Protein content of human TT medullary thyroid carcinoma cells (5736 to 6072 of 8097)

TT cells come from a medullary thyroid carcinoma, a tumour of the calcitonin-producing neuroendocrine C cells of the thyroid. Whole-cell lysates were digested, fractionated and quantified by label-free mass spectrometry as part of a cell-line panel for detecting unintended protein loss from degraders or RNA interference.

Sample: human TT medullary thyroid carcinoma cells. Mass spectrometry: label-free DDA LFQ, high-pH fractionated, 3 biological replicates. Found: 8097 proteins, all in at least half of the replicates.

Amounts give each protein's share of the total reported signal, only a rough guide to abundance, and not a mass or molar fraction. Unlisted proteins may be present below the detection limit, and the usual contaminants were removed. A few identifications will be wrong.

5736. PITX2 [7.1 ppm]
5737. CRTAC1 [7.1 ppm]
5738. CYLD [7.1 ppm]
5739. ZBTB38 [7.1 ppm]
5740. GEMIN6 [7.1 ppm]
5741. CHMP4C [7.1 ppm]
5742. MIB1 [7 ppm]
5743. CTU1 [7 ppm]
5744. CHEK2 [7 ppm]
5745. PRODH [7 ppm]
5746. PAFAH2 [7 ppm]
5747. EPB41L4B [7 ppm]
5748. RNF14 [7 ppm]
5749. THADA [7 ppm]
5750. STEEP1 [7 ppm]
5751. JTB [7 ppm]
5752. SF3B5 [7 ppm]
5753. SMN1 [7 ppm]
5754. PPP1R12C [7 ppm]
5755. CNOT4 [7 ppm]
5756. ST3GAL5 [7 ppm]
5757. RBM4B [7 ppm]
5758. PIK3CB [7 ppm]
5759. BID [7 ppm]
5760. CCNB1 [7 ppm]
5761. LTV1 [7 ppm]
5762. C19orf53 [7 ppm]
5763. RAPH1 [7 ppm]
5764. GP2 [6.9 ppm]
5765. CABIN1 [6.9 ppm]
5766. RERE [6.9 ppm]
5767. CAMSAP1 [6.9 ppm]
5768. EYA3 [6.9 ppm]
5769. KDM5A [6.9 ppm]
5770. PHF1 [6.9 ppm]
5771. SPG21 [6.9 ppm]
5772. RRAGA [6.9 ppm]
5773. FBXW11 [6.9 ppm]
5774. FAM3A [6.9 ppm]
5775. HMGCS2 [6.9 ppm]
5776. CRABP1 [6.9 ppm]
5777. MX1 [6.9 ppm]
5778. WDR83 [6.9 ppm]
5779. CRTC3 [6.9 ppm]
5780. TXNDC16 [6.9 ppm]
5781. CCNL1 [6.9 ppm]
5782. PSMB9 [6.9 ppm]
5783. LRRC14 [6.9 ppm]
5784. MACC1 [6.9 ppm]
5785. CTSF [6.9 ppm]
5786. ZNF143 [6.8 ppm]
5787. EFNB1 [6.8 ppm]
5788. MUL1 [6.8 ppm]
5789. ST3GAL6 [6.8 ppm]
5790. TTC5 [6.8 ppm]
5791. EFR3A [6.8 ppm]
5792. RRP36 [6.8 ppm]
5793. PRUNE2 [6.8 ppm]
5794. ZNF593 [6.8 ppm]
5795. IRF9 [6.8 ppm]
5796. CRLF3 [6.8 ppm]
5797. ESPL1 [6.8 ppm]
5798. GNAZ [6.8 ppm]
5799. IL6ST [6.8 ppm]
5800. EPHA5 [6.8 ppm]
5801. FAM111A [6.8 ppm]
5802. CES3 [6.8 ppm]
5803. MTRF1L [6.7 ppm]
5804. MAP3K2 [6.7 ppm]
5805. KDM5C [6.7 ppm]
5806. KAT5 [6.7 ppm]
5807. ERG28 [6.7 ppm]
5808. BPIFB2 [6.7 ppm]
5809. RAB33A [6.7 ppm]
5810. POP7 [6.7 ppm]
5811. FERRY3 [6.7 ppm]
5812. ARHGAP21 [6.7 ppm]
5813. CEP135 [6.7 ppm]
5814. DNAJC15 [6.7 ppm]
5815. ZKSCAN1 [6.7 ppm]
5816. LRRC24 [6.7 ppm]
5817. MRPL35 [6.7 ppm]
5818. TMEM120A [6.6 ppm]
5819. CDCA3 [6.6 ppm]
5820. PTEN [6.6 ppm]
5821. CMC1 [6.6 ppm]
5822. IFT20 [6.6 ppm]
5823. USP30 [6.6 ppm]
5824. CDYL [6.6 ppm]
5825. BEND7 [6.6 ppm]
5826. CCDC149 [6.6 ppm]
5827. NSMCE3 [6.6 ppm]
5828. CHEK1 [6.6 ppm]
5829. PACS2 [6.6 ppm]
5830. LAGE3 [6.6 ppm]
5831. NDUFV3 [6.6 ppm]
5832. LAMB3 [6.6 ppm]
5833. PIAS2 [6.6 ppm]
5834. TIMM22 [6.6 ppm]
5835. RALBP1 [6.5 ppm]
5836. ISG20L2 [6.5 ppm]
5837. FBXO7 [6.5 ppm]
5838. KTI12 [6.5 ppm]
5839. TRMT11 [6.5 ppm]
5840. SSNA1 [6.5 ppm]
5841. TONSL [6.5 ppm]
5842. HHEX [6.5 ppm]
5843. TLK1 [6.5 ppm]
5844. ICMT [6.5 ppm]
5845. SYNGR3 [6.5 ppm]
5846. PIGR [6.5 ppm]
5847. MCRS1 [6.5 ppm]
5848. LCORL [6.5 ppm]
5849. ASPM [6.5 ppm]
5850. HEMK2 [6.5 ppm]
5851. FBXO11 [6.5 ppm]
5852. MYL3/MYL1 [6.4 ppm]
5853. MFSD3 [6.4 ppm]
5854. KIF15 [6.4 ppm]
5855. PLXNC1 [6.4 ppm]
5856. REV3L [6.4 ppm]
5857. POLE [6.4 ppm]
5858. TMEM208 [6.4 ppm]
5859. GRK6 [6.4 ppm]
5860. ZNF219 [6.4 ppm]
5861. LIMK2 [6.4 ppm]
5862. ANTKMT [6.4 ppm]
5863. NSRP1 [6.4 ppm]
5864. BAP1 [6.3 ppm]
5865. KLHL42 [6.3 ppm]
5866. SMAD5 [6.3 ppm]
5867. PPM1F [6.3 ppm]
5868. COL12A1 [6.3 ppm]
5869. POTEE/POTEF [6.3 ppm]
5870. NAA30 [6.3 ppm]
5871. CNTNAP2 [6.3 ppm]
5872. FHIP1B [6.3 ppm]
5873. LRRC75A [6.3 ppm]
5874. GTF2E1 [6.3 ppm]
5875. CBLL1 [6.3 ppm]
5876. MON1B [6.3 ppm]
5877. CTDNEP1 [6.3 ppm]
5878. DHRS11 [6.3 ppm]
5879. CTU2 [6.3 ppm]
5880. MRS2 [6.3 ppm]
5881. TMSB15B/TMSB15A [6.3 ppm]
5882. MBNL2 [6.3 ppm]
5883. DGCR8 [6.3 ppm]
5884. MRPL51 [6.3 ppm]
5885. HOMER2 [6.3 ppm]
5886. DMAC2 [6.2 ppm]
5887. PCDH7 [6.2 ppm]
5888. CDYL2 [6.2 ppm]
5889. USP22 [6.2 ppm]
5890. TCP11L1 [6.2 ppm]
5891. FUT11 [6.2 ppm]
5892. ADCY9 [6.2 ppm]
5893. MEGF8 [6.2 ppm]
5894. KCTD5 [6.2 ppm]
5895. SLC25A46 [6.2 ppm]
5896. DLGAP5 [6.2 ppm]
5897. GOLGA7B [6.2 ppm]
5898. PBX1 [6.2 ppm]
5899. PCLAF [6.2 ppm]
5900. LRP2 [6.2 ppm]
5901. FXYD2 [6.2 ppm]
5902. UGGT2 [6.2 ppm]
5903. SMYD2 [6.2 ppm]
5904. SLC25A40 [6.2 ppm]
5905. ZBTB7B [6.2 ppm]
5906. NTRK3 [6.2 ppm]
5907. VPS54 [6.2 ppm]
5908. FBXL20 [6.1 ppm]
5909. RHBDD3 [6.1 ppm]
5910. MED18 [6.1 ppm]
5911. RFX2 [6.1 ppm]
5912. TCTN3 [6.1 ppm]
5913. FBXO28 [6.1 ppm]
5914. CES2 [6.1 ppm]
5915. TBC1D1 [6.1 ppm]
5916. SCOC [6.1 ppm]
5917. URB2 [6.1 ppm]
5918. NRGN [6.1 ppm]
5919. CEPT1 [6.1 ppm]
5920. SARAF [6.1 ppm]
5921. WNK3 [6.1 ppm]
5922. MAX [6.1 ppm]
5923. CALB2 [6.1 ppm]
5924. SRA1 [6 ppm]
5925. DMXL1 [6 ppm]
5926. B4GALT7 [6 ppm]
5927. TAF9 [6 ppm]
5928. RBM20 [6 ppm]
5929. GPAT4 [6 ppm]
5930. GPX3 [6 ppm]
5931. PIMREG [6 ppm]
5932. FHL3 [6 ppm]
5933. SMUG1 [6 ppm]
5934. PYGO2 [6 ppm]
5935. AGMO [6 ppm]
5936. BORCS7 [6 ppm]
5937. INIP [6 ppm]
5938. NSD1 [6 ppm]
5939. EIF2AK3 [6 ppm]
5940. COMMD7 [5.9 ppm]
5941. RPF1 [5.9 ppm]
5942. ZFAND1 [5.9 ppm]
5943. WDR54 [5.9 ppm]
5944. ANGEL2 [5.9 ppm]
5945. CD74 [5.9 ppm]
5946. C1orf198 [5.9 ppm]
5947. RBMX2 [5.9 ppm]
5948. SCNN1B [5.9 ppm]
5949. MRM2 [5.9 ppm]
5950. CMSS1 [5.9 ppm]
5951. SAP30L [5.9 ppm]
5952. CRADD [5.9 ppm]
5953. PRKAG2 [5.9 ppm]
5954. DHX35 [5.9 ppm]
5955. ARL5B [5.9 ppm]
5956. KIRREL2 [5.9 ppm]
5957. YIF1B [5.9 ppm]
5958. CIC [5.9 ppm]
5959. MAP3K7 [5.9 ppm]
5960. DSCC1 [5.9 ppm]
5961. POLR3F [5.9 ppm]
5962. POF1B [5.9 ppm]
5963. MAPK11 [5.8 ppm]
5964. ATF2 [5.8 ppm]
5965. RPUSD4 [5.8 ppm]
5966. TMEM135 [5.8 ppm]
5967. DOP1A [5.8 ppm]
5968. TLE5 [5.8 ppm]
5969. BRPF1 [5.8 ppm]
5970. AP4E1 [5.8 ppm]
5971. TAF1 [5.8 ppm]
5972. KCNH2 [5.8 ppm]
5973. COX10 [5.8 ppm]
5974. SPTBN4 [5.8 ppm]
5975. DUS2 [5.8 ppm]
5976. GTPBP2 [5.8 ppm]
5977. TYK2 [5.8 ppm]
5978. BLTP1 [5.8 ppm, found in 2 of 3]
5979. ZMAT2 [5.8 ppm]
5980. INTS15 [5.8 ppm]
5981. UCP2 [5.8 ppm]
5982. ELOVL1 [5.7 ppm]
5983. MMAA [5.7 ppm]
5984. NFYB [5.7 ppm]
5985. ATG2B [5.7 ppm]
5986. CEP350 [5.7 ppm]
5987. PTP4A3 [5.7 ppm]
5988. CENPVL3/CENPVL2/CENPVL1 [5.7 ppm]
5989. TMEM41A [5.7 ppm]
5990. ANKRD11 [5.7 ppm]
5991. PAN2 [5.7 ppm]
5992. GGACT [5.7 ppm]
5993. HEATR5A [5.7 ppm]
5994. TMA16 [5.7 ppm]
5995. MT-ND1 [5.7 ppm]
5996. MIGA1 [5.7 ppm]
5997. CC2D1B [5.7 ppm]
5998. HOXC6 [5.7 ppm]
5999. BRINP3 [5.7 ppm]
6000. CDK5RAP2 [5.7 ppm]
6001. MLH1 [5.6 ppm]
6002. ENTPD5 [5.6 ppm]
6003. RMI2 [5.6 ppm]
6004. PLS3 [5.6 ppm]
6005. PIGN [5.6 ppm]
6006. BLOC1S4 [5.6 ppm]
6007. ADGRL1 [5.6 ppm]
6008. MAPK8IP3 [5.6 ppm]
6009. DOCK5 [5.6 ppm]
6010. NABP2 [5.6 ppm, found in 2 of 3]
6011. JAGN1 [5.6 ppm]
6012. REPIN1 [5.6 ppm]
6013. GPRIN3 [5.6 ppm]
6014. NUMBL [5.6 ppm]
6015. NBEAL2 [5.6 ppm]
6016. PAAT [5.6 ppm]
6017. GFER [5.6 ppm]
6018. ZBTB21 [5.6 ppm]
6019. AP1S2 [5.5 ppm]
6020. NF2 [5.5 ppm]
6021. FSD1L [5.5 ppm]
6022. SLC35F6 [5.5 ppm]
6023. L3MBTL4 [5.5 ppm]
6024. ZNRF2 [5.5 ppm]
6025. WDR81 [5.5 ppm]
6026. CDC20 [5.5 ppm]
6027. CAMK2B [5.5 ppm]
6028. DNAJC4 [5.5 ppm]
6029. MACIR [5.5 ppm]
6030. KCTD10 [5.5 ppm]
6031. RNF114 [5.5 ppm]
6032. SGCB [5.5 ppm]
6033. CDKN1A [5.5 ppm]
6034. KMO [5.5 ppm]
6035. TTI2 [5.5 ppm]
6036. PXMP2 [5.5 ppm]
6037. IRAK1 [5.5 ppm]
6038. MPND [5.5 ppm]
6039. UST [5.5 ppm, found in 2 of 3]
6040. GCNT1 [5.5 ppm]
6041. C1orf50 [5.5 ppm]
6042. EXTL3 [5.5 ppm]
6043. SDHC [5.5 ppm]
6044. FBH1 [5.5 ppm]
6045. TLL2 [5.5 ppm]
6046. PITPNM1 [5.5 ppm]
6047. GLB1L2 [5.5 ppm]
6048. CLN6 [5.5 ppm]
6049. WDR24 [5.5 ppm]
6050. ZNF462 [5.5 ppm]
6051. NEO1 [5.5 ppm]
6052. RNF167 [5.5 ppm]
6053. FRMD8 [5.5 ppm]
6054. TOP3B [5.5 ppm]
6055. NAGS [5.5 ppm]
6056. TMEM63C [5.4 ppm]
6057. PIAS1 [5.4 ppm]
6058. SNPH [5.4 ppm]
6059. DDA1 [5.4 ppm]
6060. IFT57 [5.4 ppm]
6061. PPP1R18 [5.4 ppm]
6062. MXRA7 [5.4 ppm]
6063. TENT4B [5.4 ppm]
6064. PYURF [5.4 ppm]
6065. LRP4 [5.4 ppm]
6066. HK2 [5.4 ppm]
6067. ZNF592 [5.4 ppm]
6068. RNF25 [5.4 ppm]
6069. FNBP1 [5.4 ppm]
6070. VAV3 [5.4 ppm]
6071. NRDE2 [5.4 ppm]
6072. GPS2 [5.4 ppm]